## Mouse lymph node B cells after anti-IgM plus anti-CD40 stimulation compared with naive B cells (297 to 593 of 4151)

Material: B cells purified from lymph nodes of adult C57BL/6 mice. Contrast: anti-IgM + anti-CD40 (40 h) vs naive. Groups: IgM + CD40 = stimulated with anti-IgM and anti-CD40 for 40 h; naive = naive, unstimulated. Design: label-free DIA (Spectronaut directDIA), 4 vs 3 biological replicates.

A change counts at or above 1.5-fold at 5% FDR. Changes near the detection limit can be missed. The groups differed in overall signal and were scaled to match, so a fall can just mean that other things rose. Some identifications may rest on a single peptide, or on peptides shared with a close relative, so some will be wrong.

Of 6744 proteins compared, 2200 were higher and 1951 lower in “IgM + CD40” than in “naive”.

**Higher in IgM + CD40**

| Symbol | Protein name | Fold change | Same direction in |
| --- | --- | --- | --- |
| Csnk2a2ip | Casein kinase II subunit alpha'-interacting protein | 12× | 2/2 |
| Dpcd | Protein DPCD | 12× | 4/4 |
| Zwint | Outer kinetochore KNL1 complex subunit ZWINT | 12× | 4/4 |
| Cluh | Clustered mitochondria protein homolog | 12× | 4/4 |
| Iap | IgE-binding protein | 12× | 4/4 |
| Chka | Choline kinase alpha | 12× | 4/4 |
| Fpgs | Folylpolyglutamate synthase, mitochondrial | 12× | 4/4 |
| Pola1 | DNA polymerase alpha catalytic subunit | 12× | 4/4 |
| Prrc2b | Protein PRRC2B | 12× | 4/4 |
| Noa1 | Nitric oxide-associated protein 1 | 11× | 4/4 |
| Mrpl20 | Large ribosomal subunit protein bL20m | 11× | 4/4 |
| Stmn2 | Stathmin-2 | 11× | 4/4 |
| Inf2 | Inverted formin-2 | 11× | 4/4 |
| Minpp1 | Multiple inositol polyphosphate phosphatase 1 | 11× | 4/4 |
| Cebpz | CCAAT/enhancer-binding protein zeta | 11× | 4/4 |
| Tfap4 | Q9Activator protein 4 | 11× | 4/4 |
| Cdk4 | Cyclin-dependent kinase 4 | 11× | 4/4 |
| Igsf8 | Immunoglobulin superfamily member 8 | 11× | 4/4 |
| Ksr1 | Kinase suppressor of Ras 1 | 11× | 4/4 |
| Traf1 | TNF receptor-associated factor 1 | 10× | 4/4 |
| Rpl18 | Large ribosomal subunit protein eL18 | 10× | 4/4 |
| Samsn1 | SAM domain-containing protein SAMSN-1 | 10× | 4/4 |
| Psat1 | Phosphoserine aminotransferase | 10× | 4/4 |
| Icam1 | Intercellular adhesion molecule 1 | 10× | 4/4 |
| Pcgf5 | Polycomb group RING finger protein 5 | 10× | 4/4 |
| Mier1 | Mesoderm induction early response protein 1 | 10× | 4/4 |
| Higd1a | HIG1 domain family member 1A, mitochondrial | 10× | 4/4 |
| Grsf1 | G-rich sequence factor 1 | 9.9× | 4/4 |
| Helq | Helicase POLQ-like | 9.9× | 4/4 |
| Prim2 | DNA primase large subunit | 9.9× | 4/4 |
| Baiap2 | BAR/IMD domain-containing adapter protein 2 | 9.6× | 4/4 |
| Hook1 | Protein Hook homolog 1 | 9.5× | 4/4 |
| Tubal3 | Tubulin alpha chain-like 3 | 9.5× | 3/3 |
| Pcna | Proliferating cell nuclear antigen | 9.4× | 4/4 |
| Nkrf | NF-kappa-B-repressing factor | 9.4× | 4/4 |
| Pisd | Phosphatidylserine decarboxylase proenzyme, mitochondrial | 9.3× | 4/4 |
| Ggnbp2 | Gametogenetin-binding protein 2 | 9.3× | 4/4 |
| Prmt7 | Protein arginine N-methyltransferase 7 | 9.3× | 4/4 |
| Clpb | Mitochondrial disaggregase | 9.3× | 4/4 |
| Rasa4 | Ras GTPase-activating protein 4 | 9.2× | 4/4 |
| Larp4 | La-related protein 4 | 9.1× | 4/4 |
| Chchd6 | MICOS complex subunit Mic25 | 9.1× | 4/4 |
| Rnf168 | E3 ubiquitin-protein ligase RNF168 | 9.1× | 4/4 |
| Gemin6 | Gem-associated protein 6 | 9.1× | 4/4 |
| Sil1 | Nucleotide exchange factor SIL1 | 9.1× | 4/4 |
| Itgb1 | Integrin beta-1 | 9× | 4/4 |
| Ccr7 | C-C chemokine receptor type 7 | 8.9× | 4/4 |
| Heatr3 | HEAT repeat-containing protein 3 | 8.8× | 4/4 |
| Lsm14b | Protein LSM14 homolog B | 8.8× | 4/4 |
| Rpl22l1 | Ribosomal protein eL22-like 1 | 8.8× | 4/4 |
| Mcm3 | DNA replication licensing factor MCM3 | 8.7× | 4/4 |
| H2bc14 | Histone H2B type 1-M | 8.6× | 4/4 |
| Rrp1b | Ribosomal RNA processing protein 1 homolog B | 8.6× | 4/4 |
| Cbfa2t3 | Protein CBFA2T3 | 8.6× | 4/4 |
| Tti2 | TELO2-interacting protein 2 | 8.5× | 4/4 |
| Naf1 | H/ACA ribonucleoprotein complex non-core subunit NAF1 | 8.5× | 4/4 |
| Mvd | Diphosphomevalonate decarboxylase | 8.4× | 4/4 |
| Far1 | Fatty acyl-CoA reductase 1 | 8.3× | 4/4 |
| Mcm6 | DNA replication licensing factor MCM6 | 8.3× | 4/4 |
| Mcm5 | DNA replication licensing factor MCM5 | 8.3× | 4/4 |
| Ezh2 | Histone-lysine N-methyltransferase EZH2 | 8.3× | 4/4 |
| Idi1 | Isopentenyl-diphosphate Delta-isomerase 1 | 8.2× | 4/4 |
| Tcf12 | Transcription factor 12 | 8.2× | 4/4 |
| St6galnac4 | Alpha-N-acetyl-neuraminyl-2,3-beta-galactosyl-1,3-N-acetyl-galactosaminide alpha-2,6-sialyltransferase | 8.2× | 4/4 |
| Vhl | von Hippel-Lindau disease tumor suppressor | 8.2× | 4/4 |
| Srm | Spermidine synthase | 8.2× | 4/4 |
| Mgrn1 | E3 ubiquitin-protein ligase MGRN1 | 8.1× | 2/2 |
| Slc2a6 | Solute carrier family 2, facilitated glucose transporter member 6 | 8× | 4/4 |
| Nab1 | NGFI-A-binding protein 1 | 8× | 4/4 |
| Optn | Optineurin | 7.9× | 4/4 |
| Scd2 | Stearoyl-CoA desaturase 2 | 7.9× | 4/4 |
| Slfn2 | Schlafen family member 2 | 7.8× | 4/4 |
| Tlr7 | Toll-like receptor 7 | 7.8× | 4/4 |
| Prim1 | DNA primase small subunit | 7.8× | 4/4 |
| Klhdc4 | Kelch domain-containing protein 4 | 7.7× | 4/4 |
| Q3TTL0 | Uncharacterized protein C3orf38 homolog | 7.6× | 4/4 |

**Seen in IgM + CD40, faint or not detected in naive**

| Gene | Protein name | Replicates detected |
| --- | --- | --- |
| Fdft1 | Squalene synthase | 4/4 |
| Ldlr | Low-density lipoprotein receptor | 4/4 |
| Obi1 | ORC ubiquitin ligase 1 | 4/4 |
| Dna2 | DNA replication ATP-dependent helicase/nuclease DNA2 | 4/4 |
| Prc1 | Protein regulator of cytokinesis 1 | 4/4 |
| Tjp2 | Tight junction protein 2 | 4/4 |
| Zwilch | Protein zwilch homolog | 4/4 |
| Pole2 | DNA polymerase epsilon subunit 2 | 4/4 |
| Mcm8 | DNA helicase MCM8 | 4/4 |
| Ahr | Aryl hydrocarbon receptor | 4/4 |
| Diaph3 | Protein diaphanous homolog 3 | 4/4 |
| Ncaph2 | Condensin-2 complex subunit H2 | 4/4 |
| Cdca5 | Sororin | 4/4 |
| Gins3 | DNA replication complex GINS protein PSF3 | 4/4 |
| Orc6 | Origin recognition complex subunit 6 | 4/4 |
| Mms22l | Protein MMS22-like | 4/4 |
| Dtl | Denticleless protein homolog | 4/4 |
| Slc29a1 | Equilibrative nucleoside transporter 1 | 4/4 |
| Ttk | Dual specificity protein kinase TTK | 4/4 |
| Pdcd1 | Programmed cell death protein 1 | 4/4 |
| Cenpe | Centromere-associated protein E | 4/4 |
| Gins4 | DNA replication complex GINS protein SLD5 | 4/4 |
| Plxnc1 | Plexin-C1 | 4/4 |
| Sirpa | Tyrosine-protein phosphatase non-receptor type substrate 1 | 4/4 |
| Mcm10 | Protein MCM10 homolog | 4/4 |
| Cenph | Centromere protein H | 4/4 |
| DSCC1 | Sister chromatid cohesion protein DCC1 | 4/4 |
| Nuf2 | Kinetochore protein Nuf2 | 4/4 |
| Znhit3 | Zinc finger HIT domain-containing protein 3 | 4/4 |
| Usp1 | Ubiquitin carboxyl-terminal hydrolase 1 | 4/4 |
| Rad54l | DNA repair and recombination protein RAD54-like | 4/4 |
| Rrn3 | RNA polymerase I-specific transcription initiation factor RRN3 | 4/4 |
| Atxn1 | Ataxin-1 | 4/4 |
| Brip1 | Fanconi anemia group J protein homolog | 4/4 |
| Eef1akmt4-Ece2 | EEF1AKMT4-ECE2 readthrough transcript protein | 4/4 |
| Spc24 | Kinetochore protein Spc24 | 4/4 |
| Tipin | TIMELESS-interacting protein | 4/4 |
| Brca1 | Breast cancer type 1 susceptibility protein homolog | 4/4 |
| Cdc20 | Cell division cycle protein 20 homolog | 4/4 |
| Slc7a6 | Y+L amino acid transporter 2 | 4/4 |
| Odc1 | Ornithine decarboxylase | 4/4 |
| Clspn | Claspin | 4/4 |
| Tmem131 | Transmembrane protein 131 | 4/4 |
| Dsn1 | Kinetochore-associated protein DSN1 homolog | 4/4 |
| Gins1 | DNA replication complex GINS protein PSF1 | 4/4 |
| Sowahc | Ankyrin repeat domain-containing protein SOWAHC | 4/4 |
| Ung | Uracil-DNA glycosylase | 4/4 |
| Anln | Anillin | 4/4 |
| Ppef2 | Serine/threonine-protein phosphatase with EF-hands 2 | 4/4 |
| Dus2 | tRNA-dihydrouridine(20) synthase [NAD(P)+]-like | 4/4 |
| Aurka | Aurora kinase A | 4/4 |
| Tmem62 | Transmembrane protein 62 | 4/4 |
| Med28 | Mediator of RNA polymerase II transcription subunit 28 | 4/4 |
| Il2ra | Interleukin-2 receptor subunit alpha | 4/4 |
| Ccl22 | C-C motif chemokine 22 | 4/4 |
| Ifitm2 | Interferon-induced transmembrane protein 2 | 4/4 |
| Bcl2a1 | Bcl-2-related protein A1 | 4/4 |
| Gmnn | Geminin | 4/4 |
| Ckap2 | Cytoskeleton-associated protein 2 | 4/4 |
| Cd69 | Early activation antigen CD69 | 4/4 |
| Ect2 | Protein ECT2 | 4/4 |
| Pomp | Proteasome maturation protein | 4/4 |
| Gen1 | Flap endonuclease GEN homolog 1 | 4/4 |
| Mt1 | Metallothionein-1 | 4/4 |
| Tstd2 | Thiosulfate sulfurtransferase/rhodanese-like domain-containing protein 2 | 4/4 |
| Dot1l | Q6Histone-lysine N-methyltransferase, H3 lysine-79 specific | 4/4 |
| Tagap | T-cell activation Rho GTPase-activating protein | 4/4 |
| Dhrs13 | Dehydrogenase/reductase SDR family member 13 | 4/4 |
| Rex1bd | Required for excision 1-B domain-containing protein | 4/4 |
| Ak6 | Adenylate kinase isoenzyme 6 | 4/4 |
| Dctpp1 | dCTP pyrophosphatase 1 | 4/4 |
| Mis18bp1 | Mis18-binding protein 1 | 4/4 |
| Ska3 | SKA complex subunit 3 | 4/4 |
| Esco2 | N-acetyltransferase ESCO2 | 4/4 |
| Fads1 | Acyl-CoA (8-3)-desaturase | 4/4 |
| Firrm | FIGNL1-interacting regulator of recombination and mitosis | 4/4 |

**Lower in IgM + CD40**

| Gene name | Protein name | Fold change | Same direction in |
| --- | --- | --- | --- |
| Csnk1g2 | Casein kinase I isoform gamma-2 | 10× | 3/3 |
| Tm6sf1 | Transmembrane 6 superfamily member 1 | 10× | 2/2 |
| Prr12 | Proline-rich protein 12 | 10× | 3/3 |
| Nin | Ninein | 10× | 2/2 |
| Nhej1 | Non-homologous end-joining factor 1 | 10× | 4/4 |
| Ezh1 | Histone-lysine N-methyltransferase EZH1 | 9.9× | 4/4 |
| Flywch1 | FLYWCH-type zinc finger-containing protein 1 | 9.9× | 4/4 |
| Ccdc71l | E9Q4Coiled-coil domain containing 71 like | 9.8× | 3/3 |
| Cmah | Cytidine monophosphate-N-acetylneuraminic acid hydroxylase | 9.8× | 4/4 |
| Pyhin1 | Pyrin and HIN domain-containing protein 1 | 9.8× | 4/4 |
| C4b | Complement C4-B | 9.7× | 4/4 |
| Fxyd5 | FXYD domain-containing ion transport regulator 5 | 9.6× | 3/3 |
| Senp7 | Sentrin-specific protease 7 | 9.5× | 4/4 |
| Itpkb | B2Kinase | 9.5× | 4/4 |
| Cnst | Consortin | 9.5× | 2/2 |
| Eml3 | Echinoderm microtubule-associated protein-like 3 | 9.5× | 4/4 |
| P01796 | Ig heavy chain V-III region A4 | 9.4× | 4/4 |
| Bank1 | B-cell scaffold protein with ankyrin repeats | 9.3× | 4/4 |
| Pitpnm1 | Membrane-associated phosphatidylinositol transfer protein 1 | 9.2× | 3/3 |
| Serpinb1a | Leukocyte elastase inhibitor A | 9.1× | 4/4 |
| Rgs14 | Regulator of G-protein signaling 14 | 9.1× | 4/4 |
| Abcd1 | ATP-binding cassette sub-family D member 1 | 9× | 4/4 |
| Abl1 | Tyrosine-protein kinase ABL1 | 9× | 4/4 |
| Thumpd2 | U6 snRNA (guanine-N(2))-methyltransferase THUMPD2 | 8.9× | 3/3 |
| Arsb | Arylsulfatase B | 8.8× | 3/3 |
| Srf | Serum response factor | 8.8× | 2/2 |
| Fgd3 | FYVE, RhoGEF and PH domain-containing protein 3 | 8.8× | 4/4 |
| Neil1 | Endonuclease 8-like 1 | 8.7× | 4/4 |
| Ttc38 | Tetratricopeptide repeat protein 38 | 8.7× | 4/4 |
| Fchsd1 | F-BAR and double SH3 domains protein 1 | 8.6× | 2/2 |
| Sord | Sorbitol dehydrogenase | 8.5× | 4/4 |
| Myh4 | Myosin-4 | 8.5× | 4/4 |
| Ddah2 | Putative hydrolase DDAH2 | 8.4× | 3/3 |
| Efr3a | Protein EFR3 homolog A | 8.3× | 4/4 |
| Znf787 | Zinc finger protein 787 | 8.3× | 4/4 |
| Fcho2 | F-BAR domain only protein 2 | 8.3× | 2/2 |
| Szt2 | KICSTOR complex protein SZT2 | 8.2× | 4/4 |
| Ighd | A0A0A6Immunoglobulin heavy constant delta | 8.2× | 4/4 |
| Abr | Active breakpoint cluster region-related protein | 8.2× | 4/4 |
| Bicral | BRD4-interacting chromatin-remodeling complex-associated protein-like | 8.2× | 3/3 |
| Mecp2 | Methyl-CpG-binding protein 2 | 8.2× | 4/4 |
| Arrb1 | Beta-arrestin-1 | 8.1× | 4/4 |
| Fbxl8 | F-box/LRR-repeat protein 8 | 8.1× | 4/4 |
| Gstm1 | Glutathione S-transferase Mu 1 | 8.1× | 3/3 |
| Naga | Alpha-N-acetylgalactosaminidase | 8.1× | 4/4 |
| Inppl1 | Phosphatidylinositol 3,4,5-trisphosphate 5-phosphatase 2 | 8× | 4/4 |
| Mast4 | Microtubule-associated serine/threonine-protein kinase 4 | 8× | 4/4 |
| Tf | Serotransferrin | 7.9× | 3/3 |
| Epsti1 | Epithelial-stromal interaction protein 1 | 7.9× | 4/4 |
| Tecpr1 | Tectonin beta-propeller repeat-containing protein 1 | 7.9× | 3/3 |
| Trp53i11 | Tumor protein p53-inducible protein 11 | 7.8× | 4/4 |
| P01804 | Ig heavy chain V-III region HPC76 | 7.8× | 3/3 |
| Scimp | SLP adapter and CSK-interacting membrane protein | 7.8× | 3/3 |
| Ptpn12 | Tyrosine-protein phosphatase non-receptor type 12 | 7.8× | 4/4 |
| Dffb | DNA fragmentation factor subunit beta | 7.7× | 4/4 |
| Sorl1 | Sortilin-related receptor | 7.7× | 4/4 |
| Cpt1a | Carnitine O-palmitoyltransferase 1, liver isoform | 7.7× | 4/4 |
| Fbln1 | Fibulin-1 | 7.7× | 3/3 |
| Znf512 | Zinc finger protein 512 | 7.7× | 4/4 |
| Dsp | Desmoplakin | 7.6× | 4/4 |
| Acss1 | Acetyl-coenzyme A synthetase 2-like, mitochondrial | 7.6× | 4/4 |
| Icoslg | ICOS ligand | 7.6× | 2/2 |
| Poc5 | Centrosomal protein POC5 | 7.6× | 4/4 |
| Cutc | Copper homeostasis protein cutC homolog | 7.5× | 4/4 |
| Cbx6 | Chromobox protein homolog 6 | 7.5× | 3/3 |
| Ublcp1 | Ubiquitin-like domain-containing CTD phosphatase 1 | 7.5× | 4/4 |
| Sts | Steryl-sulfatase | 7.5× | 4/4 |
| Atp8a1 | Phospholipid-transporting ATPase IA | 7.5× | 4/4 |
| Vrk3 | Serine/threonine-protein kinase VRK3 | 7.5× | 4/4 |
| Fcer2 | Low affinity immunoglobulin epsilon Fc receptor | 7.4× | 4/4 |
| Myadm | Myeloid-associated differentiation marker | 7.4× | 4/4 |
| Hace1 | E3 ubiquitin-protein ligase HACE1 | 7.4× | 4/4 |
| Ddx59 | Probable ATP-dependent RNA helicase DDX59 | 7.4× | 4/4 |
| Bcl9l | B-cell CLL/lymphoma 9-like protein | 7.4× | 2/2 |
| Arhgap45 | Rho GTPase-activating protein 45 | 7.3× | 4/4 |

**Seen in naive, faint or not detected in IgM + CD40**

| Gene | Protein name | Replicates detected |
| --- | --- | --- |
| Irgc | Interferon-inducible GTPase 5 | 3/3 |
| Col3a1 | Collagen alpha-1(III) chain | 3/3 |
| Rtp4 | Receptor-transporting protein 4 | 3/3 |
| Dusp28 | Dual specificity phosphatase 28 | 3/3 |
| Ubash3b | Ubiquitin-associated and SH3 domain-containing protein B | 3/3 |
| Rbm48 | RNA-binding protein 48 | 3/3 |
| Ssh3 | Protein phosphatase Slingshot homolog 3 | 3/3 |
| Idua | Alpha-L-iduronidase | 3/3 |
| Srr | Serine racemase | 3/3 |
| S1pr1 | Sphingosine 1-phosphate receptor 1 | 3/3 |
| Ltb | Lymphotoxin-beta | 3/3 |
| Bpgm | Bisphosphoglycerate mutase | 3/3 |
| Dnajc14 | DnaJ homolog subfamily C member 14 | 3/3 |
| Tmem71 | Transmembrane protein 71 | 3/3 |
| Hgfac | Hepatocyte growth factor activator serine protease | 3/3 |
| Tafazzin | Tafazzin | 3/3 |
| Rufy2 | RUN and FYVE domain-containing protein 2 | 3/3 |
| Col18a1 | Collagen alpha-1(XVIII) chain | 3/3 |
| C7 | Complement component C7 | 3/3 |
| Marchf1 | E3 ubiquitin-protein ligase MARCHF1 | 3/3 |
| Hbp1 | HMG box-containing protein 1 | 3/3 |
| Nr1h2 | Oxysterols receptor LXR-beta | 3/3 |
| Det1 | DET1 homolog | 3/3 |
| Cers4 | Ceramide synthase 4 | 3/3 |
| Kctd18 | Q6Kctd18 protein | 3/3 |
| Klhl42 | Kelch-like protein 42 | 3/3 |
| Crebrf | CREB3 regulatory factor | 3/3 |
| Kctd8 | BTB/POZ domain-containing protein KCTD8 | 3/3 |
| Antxr2 | Anthrax toxin receptor 2 | 3/3 |
| Usp6nl | USP6 N-terminal-like protein | 3/3 |
| Znf335 | Zinc finger protein 335 | 3/3 |
| Ighv2-5 | A0A075B5Immunoglobulin heavy variable 2-5 | 3/3 |
| Zbtb44 | Zinc finger and BTB domain-containing protein 44 | 3/3 |
| Vamp5 | Vesicle-associated membrane protein 5 | 3/3 |
| Unkl | Putative E3 ubiquitin-protein ligase UNKL | 3/3 |
| Kdm5b | Lysine-specific demethylase 5B | 3/3 |
| P18524 | Ig heavy chain V region RF | 3/3 |
| Dnajb5 | DnaJ homolog subfamily B member 5 | 3/3 |
| Ndst1 | Bifunctional heparan sulfate N-deacetylase/N-sulfotransferase 1 | 3/3 |
| Mapk8ip3 | C-Jun-amino-terminal kinase-interacting protein 3 | 3/3 |
| Cd55b | Complement decay-accelerating factor transmembrane isoform | 3/3 |
| Sbk1 | Serine/threonine-protein kinase SBK1 | 3/3 |
| Csgalnact2 | Chondroitin sulfate N-acetylgalactosaminyltransferase 2 | 3/3 |
| Slfn1 | Schlafen family member 1 | 3/3 |
| Mppe1 | Metallophosphoesterase 1 | 3/3 |
| Fmnl3 | Formin-like protein 3 | 3/3 |
| Zc3h6 | Zinc finger CCCH domain-containing protein 6 | 3/3 |
| Tfdp2 | Transcription factor Dp-2 | 3/3 |
| Kbtbd7 | G5E8Kelch repeat and BTB (POZ) domain containing 7 | 3/3 |
| Phf20 | PHD finger protein 20 | 3/3 |
| Sos2 | Son of sevenless homolog 2 | 3/3 |
| Sfxn5 | Sideroflexin-5 | 3/3 |
| Gstm4 | Glutathione S-transferase Mu 4 | 3/3 |
| Tchp | Trichoplein keratin filament-binding protein | 3/3 |
| Arhgap6 | Rho GTPase-activating protein 6 | 3/3 |
| Gpr174 | Probable G-protein coupled receptor 174 | 3/3 |
| Eml6 | Echinoderm microtubule-associated protein-like 6 | 3/3 |
| Ndufaf8 | NADH dehydrogenase [ubiquinone] 1 alpha subcomplex assembly factor 8 | 3/3 |
| Glipr1 | Glioma pathogenesis-related protein 1 | 3/3 |
| Slc25a42 | Mitochondrial coenzyme A transporter SLC25A42 | 3/3 |
| Mcoln1 | Mucolipin-1 | 3/3 |
| Fam219b | Protein FAM219B | 3/3 |
| Orai3 | Protein orai-3 | 3/3 |
| Rassf3 | Ras association domain-containing protein 3 | 3/3 |
| Sik2 | Serine/threonine-protein kinase SIK2 | 3/3 |
| Rit1 | GTP-binding protein Rit1 | 3/3 |
| Klc3 | Kinesin light chain 3 | 3/3 |
| Lrrc75a | Leucine-rich repeat-containing protein 75A | 3/3 |
| Naif1 | Nuclear apoptosis-inducing factor 1 | 3/3 |
| Dhx32 | Putative pre-mRNA-splicing factor ATP-dependent RNA helicase DHX32 | 3/3 |